## CUGBP Elav-like family member 2 (CELF2), Homo sapiens (entries 1 to 239 of 478)

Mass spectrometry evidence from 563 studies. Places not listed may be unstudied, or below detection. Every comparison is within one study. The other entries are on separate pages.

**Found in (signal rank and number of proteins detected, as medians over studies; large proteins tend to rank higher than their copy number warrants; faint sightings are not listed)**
  SEM cells | no. 400 of 8100 (1 study)
  skin tumor | no. 480 of 6500 (1 study)
  neurons | no. 460 of 5800 (1 study)
  MEG-01 cells | no. 570 of 7300 (2 studies, 480 to 650)
  peripheral blood leukocytes | no. 450 of 4100 (1 study)
  dentate gyrus | no. 510 of 4900 (1 study)
  AML blasts | no. 560 of 5800 (2 studies, 460 to 660)
  memory T cells | no. 560 of 5500 (1 study)
  double-positive cells | no. 570 of 5800 (1 study)
  RH36 cells | no. 490 of 4300 (1 study)
  CD34+ hematopoietic stem/progenitor cells | no. 630 of 7000 (1 study)
  MUTZ-3 cells | no. 510 of 4200 (1 study)
  peripheral blood AML blasts | no. 620 of 5500 (1 study)
  pelvis bone marrow | no. 620 of 5500 (1 study)
  motor cortex | no. 470 of 3000 (1 study)
  OPM-2 cells | no. 770 of 8100 (1 study)
  naive T cells | no. 630 of 5400 (1 study)
  activated CD4+ T cells | no. 510 of 3400 (1 study)
  peripheral blood leukemia cells | no. 700 of 5600 (3 studies, 560 to 750)
  ME-1 cells | no. 710 of 5800 (1 study)
  vertebra bone marrow | no. 730 of 5400 (1 study)
  chronic lymphocytic leukemia cells | no. 610 of 3800 (3 studies, 580 to 720)
  TEX cells | no. 820 of 6800 (1 study)
  mature monocyte-derived dendritic cells (Homo sapiens with human herpesvirus 2) | no. 620 of 3800 (1 study)
  U1 cells (Homo sapiens with Human immunodeficiency virus 1) | no. 820 of 6400 (1 study)
  thymus | no. 570 of 3100 (1 study)
  Purkinje cells | no. 610 of 3400 (1 study)
  AMO-1 cells | no. 660 of 3900 (2 studies, 570 to 760)
  cortical plate | no. 540 of 2600 (1 study)
  induced regulatory T cells | no. 630 of 3500 (1 study)
  KG-1a cells | no. 840 of 6000 (1 study)
  KBM-7 cells | no. 960 of 7500 (1 study)
  CD4+ T cells | no. 800 of 5200 (4 studies, 620 to 1100)
  HSMM-C3 cells | no. 710 of 4100 (1 study)
  MV4-11 cells | no. 890 of 6300 (6 studies, 650 to 2200)
  HEL92.1.7 cells | no. 860 of 5800 (1 study)
  low-density neutrophils | no. 640 of 3200 (1 study)
  CD4+CCR6+ T cells | no. 800 of 5000 (1 study)
  THP-1 cells (Homo sapiens with Semliki Forest virus) | no. 800 of 4900 (1 study)
  KG-1 cells | no. 890 of 6000 (1 study)
  OCI cells | no. 610 of 2900 (1 study)
  OCI-AML5 cells | no. 900 of 5900 (1 study)
  monocyte-derived mature dendritic cells (Homo sapiens with Human alphaherpesvirus 2) | no. 750 of 3900 (1 study)
  MO3.13 cells | no. 500 of 1700 (3 studies, 440 to 510)
  EOL-1 cells | no. 940 of 5900 (1 study)
  monocyte-derived mature dendritic cells | no. 770 of 3900 (1 study)
  ML-2 cells | no. 950 of 5800 (1 study)
  HSB-2 cells | no. 720 of 3300 (1 study)
  mature monocyte-derived dendritic cells | no. 770 of 3800 (1 study)
  MM.1S cells | no. 960 of 5600 (8 studies, middle half 650 to 1100)
  bone marrow leukemic blasts | no. 600 of 2200 (1 study)
  OCI-AML2 cells | no. 930 of 5200 (2 studies, 890 to 970)
  SIG-M5 cells | no. 980 of 5800 (1 study)
  NCI-H929 cells | no. 1200 of 8500 (1 study)
  RS4;11 cells | no. 1000 of 5800 (1 study)
  frontal lobe | no. 730 of 3000 (1 study)
  MOLT-16 cells | no. 780 of 3400 (1 study)
  regulatory T cells | no. 750 of 3100 (1 study)
  SD-1 cells | no. 1000 of 5700 (1 study)
  MOLM-13 cells | no. 950 of 4800 (4 studies, 560 to 2200)
  hippocampal graft (Homo sapiens with Mus musculus) | no. 1200 of 7600 (1 study)
  NB4 cells | no. 970 of 4900 (2 studies, 800 to 1100)
  monocyte-derived mature dendritic cells (Homo sapiens with Human alphaherpesvirus 1) | no. 870 of 3900 (1 study)
  MOLT-4 cells | no. 1000 of 5600 (2 studies, 680 to 1400)
  CD34+ bone marrow cells | no. 890 of 4100 (1 study)
  leukemic stem/progenitor cells | no. 1200 of 7800 (1 study)
  HL-60 cells | no. 1000 of 5500 (4 studies, 830 to 1500)
  conventional CD4+ T cells | no. 760 of 3000 (1 study)
  telencephalic organoids | no. 1100 of 5900 (1 study)
  SU-DIPGXIII cells | no. 720 of 2600 (1 study)
  PL-21 cells | no. 1100 of 5700 (1 study)
  mobilized peripheral blood CD34+ cells | no. 1300 of 8300 (1 study)
  SKM-1 cells | no. 1100 of 6000 (1 study)
  LUHMES cells | no. 1000 of 4700 (2 studies, 860 to 1100)
  MNT-1 cells | no. 1100 of 5800 (2 studies, 1000 to 1200)
  pelvis | no. 1100 of 5400 (1 study)
  iPSC-derived microglia | no. 1200 of 6500 (3 studies, 1200 to 1800)
  medulloblastoma tumor | no. 1400 of 8300 (1 study)
  mature monocyte-derived dendritic cells (Homo sapiens with human herpesvirus 1) | no. 920 of 3800 (1 study)
  LOUCY cells | no. 900 of 3600 (1 study)
  HMy2.C1R cells | no. 1300 of 7700 (1 study)
  THP-1 cells | no. 1100 of 4600 (18 studies, middle half 830 to 1500)
  SET-2 cells | no. 1200 of 5900 (1 study)
  low-grade serous ovarian carcinoma cell lines | no. 1100 of 5500 (1 study)
  CD3+ T cells | no. 860 of 3100 (1 study)
  blood serum | no. 570 of 1300 (1 study)
  Mono-Mac-6 cells | no. 1200 of 6000 (1 study)
  U937 cells | no. 1200 of 5400 (6 studies, 670 to 1900)
  OCI-AML3 cells | no. 1100 of 4300 (3 studies, 700 to 1600)
  umbilical cord blood | no. 750 of 2200 (1 study)
  T-ALL cells | no. 1100 of 4800 (2 studies, 850 to 1400)
  LP-1 cells | no. 1500 of 8100 (1 study)
  Kasumi-1 cells | no. 1100 of 4500 (3 studies, 930 to 1400)
  KARPAS-45 cells | no. 950 of 3400 (1 study)
  GSC456 glioblastoma stem cells | no. 1400 of 7000 (1 study)
  ALL-SIL cells | no. 960 of 3300 (1 study)
  medulloblastoma | no. 1500 of 7700 (2 studies, 1300 to 1600)
  spleen | no. 960 of 3200 (1 study)
  AML cells | no. 1300 of 5800 (4 studies, 910 to 2300)
  pleura | no. 1300 of 5500 (1 study)
  PEER cells | no. 1000 of 3400 (1 study)
  PLB-985 cells | no. 1300 of 5900 (1 study)
  Jurkat cells | no. 1300 of 5600 (19 studies, middle half 990 to 1700)
  vertebra | no. 1300 of 5700 (1 study)
  iPSC-derived macrophages | no. 1200 of 4500 (4 studies, 840 to 2000)
  hematopoietic stem cells | no. 1100 of 3500 (1 study)
  CCRF-CEM cells | no. 1100 of 3600 (1 study)
  KMS-34 cells | no. 1200 of 4700 (1 study)
  prefrontal cortex | no. 1300 of 5100 (2 studies, 1100 to 1500)
  T2 cells | no. 1300 of 4700 (1 study)
  peripheral blood mononuclear cells | no. 1400 of 5900 (5 studies, 970 to 2000)
  JJN-3 cells | no. 1700 of 8400 (1 study)
  microglia | no. 1600 of 7200 (1 study)
  skin-derived mast cells | no. 1200 of 4100 (1 study)
  MM6 cells | no. 1500 of 5900 (1 study)
  H460 cells | no. 1600 of 6500 (1 study)
  T cells | no. 1200 of 3900 (6 studies, 470 to 2000)
  bone marrow | no. 1200 of 3800 (2 studies, 1000 to 1400)
  circulating osteoprogenitor cells | no. 1000 of 2900 (1 study)
  UT-7 cells | no. 1500 of 5900 (1 study)
  neutrophils | no. 1100 of 3100 (4 studies, 700 to 1400)
  skull bone marrow | no. 1300 of 4300 (1 study)
  SK-MEL-239 cells | no. 1400 of 4700 (1 study)
  blood neutrophils | no. 1300 of 3800 (9 studies, middle half 890 to 1400)
  monocyte-derived macrophages | no. 1400 of 5000 (8 studies, middle half 1200 to 2100)
  RD cells | no. 1800 of 7700 (2 studies, 650 to 3000)
  CD8+ T cells | no. 1100 of 2600 (3 studies, 940 to 1400)
  monocytes | no. 1100 of 2900 (4 studies, 800 to 1300)
  iPSC-derived astrocytes (Homo sapiens with JC polyomavirus) | no. 1800 of 7600 (1 study)
  frontal cortex | no. 1300 of 3700 (4 studies, 950 to 2700)
  THP-1 macrophages | no. 1500 of 4800 (9 studies, middle half 1300 to 1600)
  acute myeloid leukemia cells | no. 1400 of 4300 (1 study)
  cerebral cortex | no. 1600 of 5500 (4 studies, 1300 to 2100)
  brain organoids (Homo sapiens with Oropouche virus) | no. 1600 of 5200 (1 study)
  adipose tissue mast cells | no. 1200 of 3000 (1 study)
  HEL cells | no. 1600 of 5500 (1 study)
  iPSC-derived dopaminergic neurons | no. 2100 of 8800 (1 study)
  skin mast cells | no. 1200 of 2900 (1 study)
  monocytes (Homo sapiens with Zika virus) | no. 1200 of 2800 (1 study)
  bone marrow plasma cells | no. 1600 of 4900 (2 studies)
  lung | no. 1700 of 5800 (5 studies, 1400 to 2700)
  hippocampus | no. 1500 of 4200 (3 studies, 1400 to 2300)
  CD4+ CAR-T cells | no. 1600 of 5100 (1 study)
  RPMI-8226 cells | no. 1600 of 4900 (3 studies, 530 to 2400)
  dorsolateral prefrontal cortex | no. 1200 of 2800 (1 study)
  CD8+ T cell clones | no. 1200 of 2800 (1 study)
  iPSC-derived cardiomyocytes | no. 1800 of 6000 (7 studies, 1200 to 3700)
  C1R cells | no. 1100 of 2200 (1 study)
  LM2 cells | no. 2000 of 7100 (1 study)
  lymphoblastoid cells | no. 1400 of 3600 (2 studies, 1100 to 1800)
  temporal cortex | no. 1700 of 4800 (2 studies, 1600 to 1700)
  iPSC-derived midbrain dopaminergic neurons | no. 2000 of 6800 (2 studies, 1700 to 2300)
  monocyte-derived dendritic cells | no. 1100 of 2100 (1 study)
  myotubes | no. 1400 of 3500 (2 studies, 850 to 2000)
  A431 cells | no. 2200 of 7900 (1 study)
  mesenchymal stem cells | no. 2100 of 7500 (1 study)
  cerebellum | no. 1500 of 3700 (4 studies, 1200 to 2200)
  melanoma tumor | no. 1300 of 2700 (1 study)
  myoblasts | no. 1300 of 2700 (2 studies, 820 to 1800)
  CD8+ CAR-T cells | no. 2000 of 6400 (1 study)
  olfactory bulb | no. 1300 of 2700 (1 study)
  cortical organoids | no. 1800 of 4900 (4 studies, 1100 to 2500)
  cerebral organoids | no. 2100 of 6500 (6 studies, 1700 to 3800)
  diffuse intrinsic pontine glioma cells | no. 1300 of 2600 (1 study)
  colon organoids | no. 2200 of 7500 (1 study)
  lung tumor | no. 2100 of 6600 (3 studies, 1800 to 3700)
  tonsil | no. 1800 of 5000 (1 study)
  THP-1 cells (Homo sapiens with Mycobacterium marinum) | no. 1400 of 3100 (1 study)
  HPB-ALL cells | no. 1500 of 3200 (1 study)
  ventricular zone | no. 1300 of 2600 (1 study)
  MKL-1 cells (Homo sapiens with Merkel cell polyomavirus) | no. 1600 of 3900 (1 study)
  DU145 cells | no. 2100 of 6200 (2 studies, 900 to 3300)
  ARPE-19 cells | no. 2400 of 8300 (1 study)
  Mast97 cells | no. 2500 of 8700 (1 study)
  P12-ICHIKAWA cells | no. 1600 of 3300 (1 study)
  white matter | no. 2000 of 5200 (2 studies, 1800 to 2200)
  entorhinal cortex | no. 1900 of 4800 (1 study)
  NALM-6 cells | no. 2500 of 8100 (1 study)
  gastric tumor tissue immune cells | no. 1100 of 1600 (1 study)
  RD cells (Homo sapiens with Enterovirus A71) | no. 1400 of 2600 (1 study)
  cardiac organoids | no. 2000 of 5200 (2 studies)
  patient-derived glioblastoma cells | no. 1800 of 4100 (1 study)
  HD-MB03 cells | no. 1800 of 4300 (2 studies, 1300 to 2400)
  coronary artery smooth muscle cells | no. 1700 of 3700 (2 studies, 1700 to 1800)
  PeTa cells | no. 1700 of 3700 (1 study)
  blood platelets | no. 1700 of 3700 (2 studies, 1600 to 1800)
  hESC-derived organoids | no. 2400 of 7200 (1 study)
  myoblasts (Homo sapiens with Zika virus) | no. 1600 of 3300 (1 study)
  iPSC-derived myoblasts | no. 2200 of 5700 (1 study)
  iPSC-derived neurons | no. 2400 of 6900 (5 studies, 1000 to 3600)
  right atrium | no. 2100 of 5200 (2 studies, 1600 to 2600)
  induced neurons | no. 2400 of 6700 (4 studies, 1600 to 2700)
  cardiac microtissue | no. 1700 of 3300 (1 study)
  premotor cortex | no. 1800 of 3700 (1 study)
  middle temporal gyrus | no. 1700 of 3200 (1 study)
  neural stem cells | no. 2700 of 8400 (2 studies, 1300 to 4200)
  stem cell-derived cardiomyocyte aggregates | no. 1900 of 4000 (1 study)
  HEK293 cells | no. 2500 of 6800 (28 studies, middle half 2000 to 3800)
  sensorimotor cortex | no. 1700 of 3200 (1 study)
  skull | no. 2200 of 5100 (1 study)
  SK-MEL-28 cells | no. 3200 of 11000 (1 study)
  embryonic stem cells | no. 2600 of 7200 (5 studies, 1200 to 3500)
  platelets | no. 1800 of 3500 (5 studies, 980 to 2500)
  WaGa cells (Homo sapiens with Merkel cell polyomavirus) | no. 2000 of 4200 (1 study)
  macrophages | no. 1900 of 3600 (2 studies, 1600 to 2100)
  iPSC-derived cardiac cells | no. 2600 of 6800 (1 study)
  neural progenitor cells | no. 2700 of 7300 (3 studies, 830 to 3900)
  differentiated neural progenitor cells | no. 2400 of 5900 (1 study)
  Huh7 cells (Homo sapiens with Severe acute respiratory syndrome coronavirus 2) | no. 2000 of 4200 (1 study)
  HEK293T cells (Homo sapiens with Severe acute respiratory syndrome coronavirus 2) | no. 2300 of 5200 (1 study)
  dermal microvascular endothelial cells | no. 2600 of 6700 (2 studies, 2400 to 2800)
  brain | no. 2300 of 4900 (4 studies, 2200 to 3000)
  iPSC-derived midbrain progenitor cells | no. 2600 of 6700 (1 study)
  colon mucosa | no. 2100 of 4200 (1 study)
  neural stem cell spheroids | no. 1700 of 2600 (1 study)
  colorectal tumor | no. 3000 of 8000 (2 studies, 2100 to 3800)
  JeKo-1 cells | no. 2400 of 5500 (1 study)
  perirhinal cortex | no. 2300 of 4900 (1 study)
  SUP-T1 cells | no. 1700 of 2700 (2 studies, 1300 to 2100)
  HEK293T cells | no. 2600 of 6400 (16 studies, middle half 2300 to 3200)
  pluripotent stem cell-derived neurons | no. 2100 of 4100 (1 study)
  SK-MEL-2 cells | no. 2700 of 6600 (1 study)
  MAST109 cells | no. 3100 of 8700 (1 study)
  SH-SY5Y cells | no. 3200 of 9000 (4 studies, 2400 to 5700)
  endothelial colony forming cells | no. 3100 of 8300 (1 study)
  intermediate monocytes | no. 2200 of 4100 (1 study)
  kidney endothelial cells | no. 3100 of 8500 (1 study)
  teratoma | no. 2000 of 3400 (1 study)
  Flp-In 293 cells | no. 3000 of 7700 (1 study)
  valve interstitial cells | no. 3000 of 7600 (1 study)
  blood outgrowth endothelial cells | no. 3100 of 8300 (1 study)
  heart left ventricle | no. 2800 of 6800 (2 studies, 2200 to 3400)
  QBI-293 cells | no. 2900 of 7000 (1 study)
  CA1 region of hippocampus | no. 2500 of 5300 (1 study)
  lung endothelial cells | no. 3200 of 8500 (1 study)
  HFFF2 cells (Homo sapiens with Human betaherpesvirus 5) | no. 2900 of 6800 (1 study)
  breast tumor | no. 2600 of 5800 (2 studies, 2400 to 2800)
  glioblastoma cells | no. 2900 of 6800 (4 studies, 1700 to 4000)
  K562 cells | no. 2700 of 6200 (20 studies, middle half 2300 to 3300)